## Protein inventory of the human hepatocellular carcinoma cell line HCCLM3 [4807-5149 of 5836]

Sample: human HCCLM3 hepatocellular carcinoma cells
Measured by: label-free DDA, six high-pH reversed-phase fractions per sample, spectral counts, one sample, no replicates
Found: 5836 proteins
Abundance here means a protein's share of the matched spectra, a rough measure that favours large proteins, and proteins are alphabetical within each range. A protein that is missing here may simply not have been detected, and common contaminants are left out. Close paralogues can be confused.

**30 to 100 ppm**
ATP-binding cassette sub-family B member 10, mitochondrial (ABCB10); ATP-binding cassette sub-family C member 5 (ABCC5); Disintegrin and metalloproteinase domain-containing protein 17 (ADAM17); Adenylate cyclase type 7 (ADCY7); Dolichyl pyrophosphate Glc1Man9GlcNAc2 alpha-1,3-glucosyltransferase (ALG8); AP-4 complex subunit beta-1 (AP4B1); AP-5 complex subunit zeta-1 (AP5Z1); Arfaptin-2 (ARFIP2); Rho GTPase-activating protein 27 (ARHGAP27); AT-rich interactive domain-containing protein 4B (ARID4B); Aryl hydrocarbon receptor nuclear translocator (ARNT); Histone chaperone ASF1A (ASF1A); Histone-lysine N-methyltransferase ASH1L (ASH1L); Cyclic AMP-dependent transcription factor ATF-7 (ATF7); Phospholipid-transporting ATPase IC (ATP8B1); Ataxin-3 (ATXN3); Methylglutaconyl-CoA hydratase, mitochondrial (AUH); HMG box transcription factor BBX (BBX); Breast cancer anti-estrogen resistance protein 3 (BCAR3); BMP-2-inducible protein kinase (BMP2K); Phospholipid transfer protein C2CD2L (C2CD2L).
UPF0489 protein C5orf22 (C5orf22); Guided entry of tail-anchored proteins factor CAMLG (CAMLG); E3 ubiquitin-protein ligase CBL (CBL); E3 ubiquitin-protein ligase Hakai (CBLL1); Cyclin-dependent kinase 17 (CDK17); Centrosomal protein of 112 kDa (CEP112); Chromodomain-helicase-DNA-binding protein 6 (CHD6); Chromodomain-helicase-DNA-binding protein 7 (CHD7); Protein Churchill (CHURC1); Coordinator of PRMT5 and differentiation stimulator (COPRS); Cytochrome c oxidase subunit 7A2-like, mitochondrial (COX7A2L); CREB-binding protein (CREBBP); Cysteine-rich and transmembrane domain-containing protein 1 (CYSTM1); Disco-interacting protein 2 homolog A (DIP2A); Disks large-associated protein 4 (DLGAP4); Dematin (DMTN); Ephrin type-B receptor 2 (EPHB2); EPM2A-interacting protein 1 (EPM2AIP1); Separin (ESPL1); Exosome complex component CSL4 (EXOSC1); Exostosin-2 (EXT2).
Four and a half LIM domains protein 1 (FHL1); Protein FMC1 homolog (FMC1); FERM domain-containing protein 3 (FRMD3); Tissue alpha-L-fucosidase (FUCA1); Gem-associated protein 2 (GEMIN2); Geranylgeranyl pyrophosphate synthase (GGPS1); Glycerol kinase 3 (GK3); Gasdermin-D (GSDMD); HAUS augmin-like complex subunit 3 (HAUS3); 3'-5' exoribonuclease HELZ2 (HELZ2); Hydroxymethylglutaryl-CoA synthase, cytoplasmic (HMGCS1); BLOC-2 complex member HPS6 (HPS6); Intraflagellar transport protein 56 (IFT56); Intersectin-2 (ITSN2); Histone acetyltransferase KAT7 (KAT7); Katanin p60 ATPase-containing subunit A1 (KATNA1); Histone-lysine N-methyltransferase 2C (KMT2C); Histone-lysine N-methyltransferase 2D (KMT2D); Outer kinetochore KNL1 complex subunit KNL1 (KNL1); Laminin subunit alpha-3 (LAMA3); LETM1 domain-containing protein 1 (LETMD1).
DISP complex protein LRCH3 (LRCH3); Low-density lipoprotein receptor-related protein 12 (LRP12); Mitogen-activated protein kinase kinase kinase 7 (MAP3K7); Max-like protein X (MLX); 55 kDa erythrocyte membrane protein (MPP1); Large ribosomal subunit protein bL17m (MRPL17); Methylenetetrahydrofolate reductase (NADPH) (MTHFR); NADH dehydrogenase [ubiquinone] 1 alpha subcomplex subunit 7 (NDUFA7); Normal mucosa of esophagus-specific gene 1 protein (NMES1); Nuclear receptor subfamily 2 group C member 2 (NR2C2); Non-structural maintenance of chromosomes element 3 homolog (NSMCE3); ADP-ribose glycohydrolase OARD1 (OARD1); PAS domain-containing serine/threonine-protein kinase (PASK); Propionyl-CoA carboxylase alpha chain, mitochondrial (PCCA); Platelet endothelial cell adhesion molecule (PECAM1); 1-phosphatidylinositol 4,5-bisphosphate phosphodiesterase beta-4 (PLCB4); Pyridoxal phosphate homeostasis protein (PLPBP); Peptidyl-prolyl cis-trans isomerase E (PPIE); Calcineurin subunit B type 1 (PPP3R1); 5'-AMP-activated protein kinase subunit beta-2 (PRKAB2); cAMP-dependent protein kinase type I-beta regulatory subunit (PRKAR1B).
Phosphoribosyltransferase domain-containing protein 1 (PRTFDC1); Protein prenyltransferase alpha subunit repeat-containing protein 1 (PTAR1); PX domain-containing protein kinase-like protein (PXK); E3 ubiquitin-protein ligase RAD18 (RAD18); RAF proto-oncogene serine/threonine-protein kinase (RAF1); RNA-binding protein 34 (RBM34); ATP-dependent DNA helicase Q5 (RECQL5); E3 ubiquitin-protein ligase RNF123 (RNF123); RNA polymerase I-specific transcription initiation factor RRN3 (RRN3); Lysine-specific demethylase RSBN1L (RSBN1L); Sacsin (SACS); Syndecan-1 (SDC1); Signal peptidase complex catalytic subunit SEC11C (SEC11C); Ethanolaminephosphotransferase 1 (SELENOI); Histone-lysine N-methyltransferase SETD7 (SETD7); Paired amphipathic helix protein Sin3b (SIN3B); NAD-dependent protein deacylase sirtuin-5, mitochondrial (SIRT5); Src kinase-associated phosphoprotein 2 (SKAP2); Solute carrier family 15 member 4 (SLC15A4); N-lysine methyltransferase SMYD2 (SMYD2); Synaptosomal-associated protein 23 (SNAP23).
Transcription factor Sp3 (SP3); RNA polymerase II subunit A C-terminal domain phosphatase SSU72 (SSU72); Syntaxin-16 (STX16); Transcriptional adapter 3 (TADA3); Transcription initiation factor TFIID subunit 1 (TAF1); Serine/threonine-protein kinase TAO2 (TAOK2); Tissue factor pathway inhibitor (TFPI); Metalloproteinase inhibitor 2 (TIMP2); Serine/threonine-protein kinase tousled-like 2 (TLK2); Transmembrane protein 11, mitochondrial (TMEM11); Transmembrane protein 120A (TMEM120A); Tumor necrosis factor receptor superfamily member 1A (TNFRSF1A); TraB domain-containing protein (TRABD); E3 ubiquitin-protein ligase TRAF7 (TRAF7); Trafficking protein particle complex subunit 4 (TRAPPC4); Trafficking protein particle complex subunit 6B (TRAPPC6B); tRNA-splicing endonuclease subunit Sen2 (TSEN2); Transcription termination factor 2 (TTF2); tRNA wybutosine-synthesizing protein 5 (TYW5); Ubiquitin-associated domain-containing protein 1 (UBAC1); Ubiquitin-conjugating enzyme E2 J1 (UBE2J1).
Uracil phosphoribosyltransferase homolog (UPRT); WD repeat domain phosphoinositide-interacting protein 4 (WDR45); WD repeat-containing protein 53 (WDR53); GATOR2 complex protein WDR59 (WDR59); Exportin-4 (XPO4); DNA repair protein XRCC4 (XRCC4); Protein YIPF5 (YIPF5); YTH domain-containing family protein 1 (YTHDF1); Abscission/NoCut checkpoint regulator (ZFYVE19); Zinc finger protein 346 (ZNF346); Zinc finger protein 516 (ZNF516); Zinc finger protein 800 (ZNF800); Zinc finger protein 84 (ZNF84); E3 ubiquitin-protein ligase ZNRF2 (ZNRF2).

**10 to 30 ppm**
(Lyso)-N-acylphosphatidylethanolamine lipase (ABHD4); Actin-related protein 8 (ACTR8); 1-acyl-sn-glycerol-3-phosphate acyltransferase alpha (AGPAT1); 1-acyl-sn-glycerol-3-phosphate acyltransferase delta (AGPAT4); Type-1 angiotensin II receptor-associated protein (AGTRAP); Dol-P-Man:Man(5)GlcNAc(2)-PP-Dol alpha-1,3-mannosyltransferase (ALG3); Dolichyl pyrophosphate Man9GlcNAc2 alpha-1,3-glucosyltransferase (ALG6); Alsin (ALS2); Ankyrin repeat domain-containing protein 39 (ANKRD39); DNA dC->dU-editing enzyme APOBEC-3C (APOBEC3C); Rho GTPase-activating protein 26 (ARHGAP26); ADP-ribosylation factor-like protein 4C (ARL4C).
Cysteine protease ATG4A (ATG4A); Beta-1,4-galactosyltransferase 1 (B4GALT1); Bcl-2 homologous antagonist/killer (BAK1); B-cell CLL/lymphoma 7 protein family member B (BCL7B); BRI3-binding protein (BRI3BP); UPF0711 protein C18orf21 (C18orf21); Leydig cell tumor 10 kDa protein homolog (C19orf53); Mitochondrial protein C2orf69 (C2orf69); Carnosine N-methyltransferase (CARNMT1); Coiled-coil domain-containing protein 134 (CCDC134); Cyclin-Y (CCNY); Cyclin-dependent kinase 16 (CDK16).
Cocaine esterase (CES2); Cilia- and flagella-associated protein 36 (CFAP36); Serine/threonine-protein kinase Chk2 (CHEK2); Charged multivesicular body protein 3 (CHMP3); Cyclin-dependent kinases regulatory subunit 2 (CKS2); COX assembly mitochondrial protein homolog (CMC1); Metal transporter CNNM1 (CNNM1); Consortin (CNST); COP9 signalosome complex subunit 8 (COPS8); Death domain-containing protein CRADD (CRADD); Quinone oxidoreductase-like protein 1 (CRYZL1); CXXC motif containing zinc binding protein (CZIB).
DDB1- and CUL4-associated factor 11 (DCAF11); mRNA-decapping enzyme 1B (DCP1B); Dynactin subunit 5 (DCTN5); D-glutamate cyclase, mitochondrial (DGLUCY); Disks large homolog 5 (DLG5); Protein kintoun (DNAAF2); Dolichol kinase (DOLK); 2-(3-amino-3-carboxypropyl)histidine synthase subunit 1 (DPH1); Dysbindin (DTNBP1); RNA/RNP complex-1-interacting phosphatase (DUSP11); Enoyl-CoA hydratase domain-containing protein 3, mitochondrial (ECHDC3); Eukaryotic translation initiation factor 2-alpha kinase 3 (EIF2AK3).
Junctional adhesion molecule A (F11R); Proteinase-activated receptor 2 (F2RL1); Serine protease FAM111A (FAM111A); Serine protease FAM111B (FAM111B); Protein FAM210A (FAM210A); Protein FAM3A (FAM3A); F-box only protein 21 (FBXO21); F-box only protein 30 (FBXO30); Peptidyl-prolyl cis-trans isomerase FKBP14 (FKBP14); Fos-related antigen 2 (FOSL2); FERM domain-containing protein 8 (FRMD8); Lysophospholipase D GDPD3 (GDPD3).
GDP-D-glucose phosphorylase 1 (GDPGP1); ADP-ribosylation factor-binding protein GGA1 (GGA1); Glutaredoxin-related protein 5, mitochondrial (GLRX5); Glia maturation factor beta (GMFB); Integral membrane protein GPR180 (GPR180); G-protein coupled receptor-associated sorting protein 2 (GPRASP2); Maleylacetoacetate isomerase (GSTZ1); Guanosine-3',5'-bis(diphosphate) 3'-pyrophosphohydrolase MESH1 (HDDC3); Haloacid dehalogenase-like hydrolase domain-containing protein 2 (HDHD2); Homer protein homolog 3 (HOMER3); Heat shock factor-binding protein 1 (HSBP1); Serine protease HTRA2, mitochondrial (HTRA2).
Intraflagellar transport protein 57 homolog (IFT57); Interleukin-13 receptor subunit alpha-1 (IL13RA1); T-cell immunomodulatory protein (ITFG1); Integrin beta-3 (ITGB3); Inositol-trisphosphate 3-kinase C (ITPKC); KAT8 regulatory NSL complex subunit 3 (KANSL3); Katanin p80 WD40 repeat-containing subunit B1 (KATNB1); Kazrin (KAZN); Kelch-like protein 5 (KLHL5); EKC/KEOPS complex subunit LAGE3 (LAGE3); Ragulator complex protein LAMTOR3 (LAMTOR3); Ragulator complex protein LAMTOR4 (LAMTOR4).
Lipid droplet assembly factor 1 (LDAF1); U6 snRNA-associated Sm-like protein LSm3 (LSM3); U6 snRNA-associated Sm-like protein LSm5 (LSM5); LYR motif-containing protein 4 (LYRM4); Microspherule protein 1 (MCRS1); Mediator of RNA polymerase II transcription subunit 6 (MED6); Menin (MEN1); E3 ubiquitin-protein ligase makorin-2 (MKRN2); Myeloid leukemia factor 2 (MLF2); Protein MMP24OS (MMP24OS); Mannose-P-dolichol utilization defect 1 protein (MPDU1); M-phase phosphoprotein 8 (MPHOSPH8).
rRNA methyltransferase 1, mitochondrial (MRM1); Large ribosomal subunit protein uL10m (MRPL10); Large ribosomal subunit protein uL14m (MRPL14); Large ribosomal subunit protein bL32m (MRPL32); Large ribosomal subunit protein mL43 (MRPL43); Large ribosomal subunit protein mL48 (MRPL48); Small ribosomal subunit protein uS14m (MRPS14); Small ribosomal subunit protein bS21m (MRPS21); Small ribosomal subunit protein mS25 (MRPS25); Small ribosomal subunit protein bS6m (MRPS6); Methylsterol monooxygenase 1 (MSMO1); Metastasis-associated protein MTA3 (MTA3).
Protein MTSS 1 (MTSS1); c-Myc-binding protein (MYCBP); NADH dehydrogenase [ubiquinone] 1 alpha subcomplex subunit 2 (NDUFA2); NADH dehydrogenase [ubiquinone] 1 alpha subcomplex assembly factor 4 (NDUFAF4); NADH dehydrogenase [ubiquinone] iron-sulfur protein 4, mitochondrial (NDUFS4); Nucleolus and neural progenitor protein (NEPRO); NF-kappa-B inhibitor alpha (NFKBIA); NmrA-like family domain-containing protein 1 (NMRAL1); Non-structural maintenance of chromosomes element 1 homolog (NSMCE1); E3 SUMO-protein ligase NSE2 (NSMCE2); 7-methylguanosine phosphate-specific 5'-nucleotidase (NT5C3B); Nucleoporin NUP35 (NUP35).
Optic atrophy 3 protein (OPA3); Platelet-activating factor acetylhydrolase 2, cytoplasmic (PAFAH2); Protein mono-ADP-ribosyltransferase PARP12 (PARP12); PAX-interacting protein 1 (PAXIP1); p53 and DNA damage-regulated protein 1 (PDRG1); All trans-polyprenyl-diphosphate synthase PDSS2 (PDSS2); Chronophin (PDXP); PDZ domain-containing protein 11 (PDZD11); Pleckstrin homology-like domain family A member 2 (PHLDA2); 14 kDa phosphohistidine phosphatase (PHPT1); E3 SUMO-protein ligase PIAS4 (PIAS4); GPI-anchor transamidase component PIGU (PIGU).
DNA-directed RNA polymerases I, II, and III subunit RPABC2 (POLR2F); DNA-directed RNA polymerases I, II, and III subunit RPABC5 (POLR2L); POTE ankyrin domain family member J (POTEJ); Peptidyl-prolyl cis-trans isomerase-like 3 (PPIL3); Protein phosphatase 1H (PPM1H); Proteasome assembly chaperone 4 (PSMG4); Transcriptional regulator protein Pur-beta (PURB); Glutamine and serine-rich protein 1 (QSER1); Ras-related protein Rab-8B (RAB8B); RAD51-associated protein 2 (RAD51AP2); Helicase ARIP4 (RAD54L2); Ras-related protein Rap-2c (RAP2C).
Ras association domain-containing protein 7 (RASSF7); Rabenosyn-5 (RBSN); CAAX prenyl protease 2 (RCE1); Receptor expression-enhancing protein 3 (REEP3); Regulator of microtubule dynamics protein 2 (RMDN2); E3 ubiquitin-protein ligase RNF31 (RNF31); Ribosomal protein eS27-like (RPS27L); Ras-responsive element-binding protein 1 (RREB1); AP-4 complex accessory subunit RUSC2 (RUSC2); RWD domain-containing protein 1 (RWDD1); Protein SAAL1 (SAAL1); Small COPII coat GTPase SAR1B (SAR1B).
Selenide, water dikinase 2 (SEPHS2); Sialate O-acetylesterase (SIAE); NAD-dependent protein deacetylase sirtuin-7 (SIRT7); Solute carrier family 38 member 10 (SLC38A10); Sodium-coupled neutral amino acid transporter 7 (SLC38A7); Pre-mRNA-splicing factor SLU7 (SLU7); Ribosome biogenesis protein SLX9 homolog (SLX9); SWI/SNF-related matrix-associated actin-dependent regulator of chromatin subfamily A containing DEAD/H box 1 (SMARCAD1); Sorting nexin-21 (SNX21); Mitochondrial inner membrane m-AAA protease component paraplegin (SPG7); Polyprenal reductase (SRD5A3); Signal recognition particle 9 kDa protein (SRP9).
Serine/arginine-rich splicing factor 4 (SRSF4); Suppressor of tumorigenicity 7 protein (ST7); Signal-transducing adaptor protein 2 (STAP2); STARD3 N-terminal-like protein (STARD3NL); Syntaxin-18 (STX18); Small ubiquitin-related modifier 1 (SUMO1); Pre-mRNA-splicing factor SYF2 (SYF2); TAF6-like RNA polymerase II p300/CBP-associated factor-associated factor 65 kDa subunit 6L (TAF6L); TBC1 domain family member 2B (TBC1D2B); Telomeric repeat-binding factor 1 (TERF1); Protein kish-A (TMEM167A); Transmembrane protein 184A (TMEM184A).
Transmembrane protein 9B (TMEM9B); Trinucleotide repeat-containing gene 6B protein (TNRC6B); Tripartite motif-containing protein 5 (TRIM5); Tripartite motif-containing protein 59 (TRIM59); tRNA methyltransferase 10 homolog A (TRMT10A); TSC22 domain family protein 2 (TSC22D2); Tetraspanin-9 (TSPAN9); U5 small nuclear ribonucleoprotein TSSC4 (TSSC4); Tetratricopeptide repeat protein 9C (TTC9C); Protein tweety homolog 3 (TTYH3); UBX domain-containing protein 6 (UBXN6); Up-regulator of cell proliferation (URGCP).
Harmonin (USH1C); Ubiquitin carboxyl-terminal hydrolase 20 (USP20); UV radiation resistance-associated gene protein (UVRAG); Vacuole membrane protein 1 (VMP1); Vacuolar protein sorting-associated protein 37B (VPS37B); Tryptophan--tRNA ligase, mitochondrial (WARS2); WD repeat-containing protein 41 (WDR41); Zinc finger CCHC domain-containing protein 17 (ZCCHC17); Palmitoyltransferase ZDHHC17 (ZDHHC17); Zinc finger protein 878 (ZNF878); Box C/D snoRNA protein 1 (ZNHIT6).